== Rattus norvegicus Regenerating islet-derived protein 3-beta (Reg3b) [P25031] ==

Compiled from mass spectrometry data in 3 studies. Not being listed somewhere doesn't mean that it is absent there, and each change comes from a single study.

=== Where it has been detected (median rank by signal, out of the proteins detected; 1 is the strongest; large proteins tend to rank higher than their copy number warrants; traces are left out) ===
- kidney: #1400 of 2700 (2 studies, 1200 to 1600)

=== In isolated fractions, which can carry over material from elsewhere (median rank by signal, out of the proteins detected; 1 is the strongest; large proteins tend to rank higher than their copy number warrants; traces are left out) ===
- neonatal ventricular myocytes, culture medium: #130 of 620 (1 study)

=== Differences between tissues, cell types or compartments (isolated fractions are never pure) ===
- kidney vs lung [Rattus norvegicus]: quantified only in kidney (n=8, technical repeats)